Tyrosylglutamic acid

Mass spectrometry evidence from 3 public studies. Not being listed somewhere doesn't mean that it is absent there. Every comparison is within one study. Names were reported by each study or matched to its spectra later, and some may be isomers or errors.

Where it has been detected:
• blood serum (Homo sapiens); 1 study
• liver (Homo sapiens); 1 study
• red blood cells (Homo sapiens); 1 study